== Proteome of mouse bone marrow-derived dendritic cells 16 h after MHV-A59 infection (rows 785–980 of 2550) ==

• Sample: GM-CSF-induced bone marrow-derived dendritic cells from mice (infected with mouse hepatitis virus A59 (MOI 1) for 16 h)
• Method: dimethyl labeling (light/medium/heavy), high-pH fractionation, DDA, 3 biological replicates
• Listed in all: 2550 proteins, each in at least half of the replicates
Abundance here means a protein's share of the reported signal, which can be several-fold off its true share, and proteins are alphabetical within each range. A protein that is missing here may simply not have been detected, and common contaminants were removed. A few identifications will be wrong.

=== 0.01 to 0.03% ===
• Acadvl – Very long-chain specific acyl-CoA dehydrogenase, mitochondrial
• Acot7 – Cytosolic acyl coenzyme A thioester hydrolase
• Acsl5 – Long-chain-fatty-acid--CoA ligase 5
• Actr1a – Alpha-centractin
• Aimp1 – Aminoacyl tRNA synthase complex-interacting multifunctional protein 1
• Ap2a1 – AP-2 complex subunit alpha-1
• Ap3b1 – AP-3 complex subunit beta-1
• Apoe – Apolipoprotein E
• Arhgap1 – Rho GTPase-activating protein 1
• Arhgap25 – Rho GTPase-activating protein 25
• Asph – Aspartyl/asparaginyl beta-hydroxylase
• Atl3 – Atlastin-3
• Atp5mg – ATP synthase F(0) complex subunit g, mitochondrial
• Bdh1 – D-beta-hydroxybutyrate dehydrogenase, mitochondrial
• Calu – Calumenin
• Capn1 – Calpain-1 catalytic subunit
• Caprin1 – Caprin-1
• Casp8 – Caspase-8
• Cdc37 – Hsp90 co-chaperone Cdc37
• Clec6a – C-type lectin domain family 6 member A
• Copb1 – Coatomer subunit beta
• Crip1 – Cysteine-rich protein 1
• Cyb5r1 – NADH-cytochrome b5 reductase 1
• Cybc1 – Cytochrome b-245 chaperone 1
• Cyc1 – Cytochrome c1, heme protein, mitochondrial
• Dars1 – Aspartate--tRNA ligase, cytoplasmic
• Dbi – Acyl-CoA-binding protein
• Dctn1 – Dynactin subunit 1
• Ddx17 – Probable ATP-dependent RNA helicase DDX17
• Dhx15 – ATP-dependent RNA helicase DHX15
• Dnaja1 – DnaJ homolog subfamily A member 1
• Dock10 – Dedicator of cytokinesis protein 10
• Dpp3 – Dipeptidyl peptidase 3
• Dusp3 – Dual specificity protein phosphatase 3
• Ech1 – Delta(3,5)-Delta(2,4)-dienoyl-CoA isomerase, mitochondrial
• Eea1 – Early endosome antigen 1
• Ehd1 – EH domain-containing protein 1
• Eif1ax/Eif1a – Eukaryotic translation initiation factor 1A, X-chromosomal
• Eif4a3 – Eukaryotic initiation factor 4A-III
• Eif4g1 – Eukaryotic translation initiation factor 4 gamma 1
• Elmo2 – Engulfment and cell motility protein 2
• Ero1a – ERO1-like protein alpha
• Farsb – Phenylalanine--tRNA ligase beta subunit
• Fkbp2 – Peptidyl-prolyl cis-trans isomerase FKBP2
• Ftl1 – Ferritin light chain 1
• Gatd3 – Glutamine amidotransferase-like class 1 domain-containing protein 3, mitochondrial
• Glod4 – Glyoxalase domain-containing protein 4
• Gnpda1 – Glucosamine-6-phosphate deaminase 1
• Grb2 – Growth factor receptor-bound protein 2
• Gsdmd – Gasdermin-D
• Hars1 – Histidine--tRNA ligase, cytoplasmic
• Hdgf – Hepatoma-derived growth factor
• Hibadh – 3-hydroxyisobutyrate dehydrogenase, mitochondrial
• Hm13 – Signal peptide peptidase
• Iars2 – Isoleucine--tRNA ligase, mitochondrial
• Ilk – Scaffold protein ILK
• Impa1 – Inositol monophosphatase 1
• Ipo5 – Importin-5
• Irgm1 – Immunity-related GTPase family M protein 1
• Khdrbs1 – KH domain-containing, RNA-binding, signal transduction-associated protein 1
• Kras – GTPase KRas
• Lactb – Serine beta-lactamase-like protein LACTB, mitochondrial
• Letm1 – Mitochondrial proton/calcium exchanger protein
• Lman2 – Vesicular integral-membrane protein VIP36
• Lnpep – Leucyl-cystinyl aminopeptidase
• Lonp1 – Lon protease homolog, mitochondrial
• Lpcat2 – Lysophosphatidylcholine acyltransferase 2
• Macf1 – Microtubule-actin cross-linking factor 1, isoforms 1/2/3/4
• Mapk1 – Mitogen-activated protein kinase 1
• Mat2a – S-adenosylmethionine synthase isoform type-2
• Mgll – Monoglyceride lipase
• Mical1 – [F-actin]-monooxygenase MICAL1
• Msr1 – Macrophage scavenger receptor types I and II
• Mthfd1l – Monofunctional C1-tetrahydrofolate synthase, mitochondrial
• Napa – Alpha-soluble NSF attachment protein
• Nars1 – Asparagine--tRNA ligase, cytoplasmic
• Ndufa10 – NADH dehydrogenase [ubiquinone] 1 alpha subcomplex subunit 10, mitochondrial
• Ndufa2 – NADH dehydrogenase [ubiquinone] 1 alpha subcomplex subunit 2
• Ndufa7 – NADH dehydrogenase [ubiquinone] 1 alpha subcomplex subunit 7
• Ndufs3 – NADH dehydrogenase [ubiquinone] iron-sulfur protein 3, mitochondrial
• Ndufv1 – NADH dehydrogenase [ubiquinone] flavoprotein 1, mitochondrial
• Paics – Bifunctional phosphoribosylaminoimidazole carboxylase/phosphoribosylaminoimidazole succinocarboxamide synthetase
• Pepd – Xaa-Pro dipeptidase
• Pfkl – ATP-dependent 6-phosphofructokinase, liver type
• Plcg2 – 1-phosphatidylinositol 4,5-bisphosphate phosphodiesterase gamma-2
• Plrg1 – Pleiotropic regulator 1
• Pon2 – Serum paraoxonase/arylesterase 2
• Prkaca – cAMP-dependent protein kinase catalytic subunit alpha
• Prpf40a – Pre-mRNA-processing factor 40 homolog A
• Prpf8 – Pre-mRNA-processing-splicing factor 8
• Ptgs1 – Prostaglandin G/H synthase 1
• Rab35 – Ras-related protein Rab-35
• Ralb – Ras-related protein Ral-B
• Rtn3 – Reticulon-3
• Sar1b – Small COPII coat GTPase SAR1B
• Sec23b – Protein transport protein Sec23B
• Set – Protein SET
• Shtn1 – Shootin-1
• Smarcc2 – SWI/SNF complex subunit SMARCC2
• Smc1a – Structural maintenance of chromosomes protein 1A
• Smpdl3b – Acid sphingomyelinase-like phosphodiesterase 3b
• Snrnp200 – U5 small nuclear ribonucleoprotein 200 kDa helicase
• Snrnp70 – U1 small nuclear ribonucleoprotein 70 kDa
• Snx12 – Sorting nexin-12
• Srp68 – Signal recognition particle subunit SRP68
• Srsf7 – Serine/arginine-rich splicing factor 7
• Ssr3 – Translocon-associated protein subunit gamma
• Stoml2 – Stomatin-like protein 2, mitochondrial
• Stt3b – Dolichyl-diphosphooligosaccharide--protein glycosyltransferase subunit STT3B
• Sub1 – Activated RNA polymerase II transcriptional coactivator p15
• Tbca – Tubulin-specific chaperone A
• Timm13 – Mitochondrial import inner membrane translocase subunit Tim13
• Tmed4 – Transmembrane emp24 domain-containing protein 4
• Tmed5 – Transmembrane emp24 domain-containing protein 5
• Tmx1 – Thioredoxin-related transmembrane protein 1
• Tomm70 – Mitochondrial import receptor subunit TOM70
• Tpp2 – Tripeptidyl-peptidase 2
• Tubb2a/Tubb2b – Tubulin beta-2A chain
• Txndc12 – Thioredoxin domain-containing protein 12
• Ube2l3 – Ubiquitin-conjugating enzyme E2 L3
• Ube2v1 – Ubiquitin-conjugating enzyme E2 variant 1
• Vamp8 – Vesicle-associated membrane protein 8
• Vars1 – Valine--tRNA ligase

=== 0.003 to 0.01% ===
• Abr – Active breakpoint cluster region-related protein
• Acp5 – Tartrate-resistant acid phosphatase type 5
• Actbl2 – Beta-actin-like protein 2
• Adh5 – Alcohol dehydrogenase class-3
• Ap1b1 – AP-1 complex subunit beta-1
• Ap3m1 – AP-3 complex subunit mu-1
• Arhgef1 – Rho guanine nucleotide exchange factor 1
• Asl – Argininosuccinate lyase
• Atp6v1f – V-type proton ATPase subunit F
• Btf3 – Transcription factor BTF3
• Capns1 – Calpain small subunit 1
• Card11 – Caspase recruitment domain-containing protein 11
• Comt – Catechol O-methyltransferase
• Copg1 – Coatomer subunit gamma-1
• Csk – Tyrosine-protein kinase CSK
• Cstb – Cystatin-B
• Dab2 – Disabled homolog 2
• Ddx21 – Nucleolar RNA helicase 2
• Eif2s2 – Eukaryotic translation initiation factor 2 subunit 2
• Eloc – Elongin-C
• Emb – Embigin
• Ethe1 – Persulfide dioxygenase ETHE1, mitochondrial
• Farsa – Phenylalanine--tRNA ligase alpha subunit
• Gaa – Lysosomal alpha-glucosidase
• Glrx – Glutaredoxin-1
• Gyg1 – Glycogenin-1
• Hdac1 – Histone deacetylase 1
• Hsd17b10 – 3-hydroxyacyl-CoA dehydrogenase type-2
• Hvcn1 – Voltage-gated hydrogen channel 1
• Inpp5d – Phosphatidylinositol 3,4,5-trisphosphate 5-phosphatase 1
• Lmnb2 – Lamin-B2
• Maoa – Amine oxidase [flavin-containing] A
• Mapre1 – Microtubule-associated protein RP/EB family member 1
• Marcks – Myristoylated alanine-rich C-kinase substrate
• Marcksl1 – MARCKS-related protein
• Me2 – NAD-dependent malic enzyme, mitochondrial
• Mgst1 – Microsomal glutathione S-transferase 1
• Mtch2 – Mitochondrial carrier homolog 2
• Myo1c – Unconventional myosin-Ic
• Nckap1l – Nck-associated protein 1-like
• Ndufa12 – NADH dehydrogenase [ubiquinone] 1 alpha subcomplex subunit 12
• Ndufa9 – NADH dehydrogenase [ubiquinone] 1 alpha subcomplex subunit 9, mitochondrial
• Nipsnap3b – Protein NipSnap homolog 3B
• Pc – Pyruvate carboxylase, mitochondrial
• Pccb – Propionyl-CoA carboxylase beta chain, mitochondrial
• Pck2 – Phosphoenolpyruvate carboxykinase [GTP], mitochondrial
• Pcyox1 – Prenylcysteine oxidase 1
• Pgap1 – GPI inositol-deacylase
• Pgm1 – Phosphoglucomutase-1
• Plekho2 – Pleckstrin homology domain-containing family O member 2
• Plod3 – Multifunctional procollagen lysine hydroxylase and glycosyltransferase LH3
• Psmc6 – 26S proteasome regulatory subunit 10B
• Psmd6 – 26S proteasome non-ATPase regulatory subunit 6
• Qars1 – Glutamine--tRNA ligase
• Rap2b – Ras-related protein Rap-2b
• Rdh11 – Retinol dehydrogenase 11
• Rdx – Radixin
• Rpl38 – Large ribosomal subunit protein eL38
• Rps27a/Uba52/Ubb/… – Ubiquitin-ribosomal protein eS31 fusion protein
• Rps6ka3 – Ribosomal protein S6 kinase alpha-3
• Ruvbl2 – RuvB-like 2
• S100a13 – Protein S100-A13
• Serbp1 – SERPINE1 mRNA-binding protein 1
• Sf3b1 – Splicing factor 3B subunit 1
• Snrpg – Small nuclear ribonucleoprotein G
• Snx6 – Sorting nexin-6
• Tlr2 – Toll-like receptor 2
• Tmed2 – Transmembrane emp24 domain-containing protein 2
• Top1 – DNA topoisomerase 1
• Tor1aip1 – Torsin-1A-interacting protein 1
• Txndc17 – Thioredoxin domain-containing protein 17
• Upf1 – Regulator of nonsense transcripts 1
• Zyx – Zyxin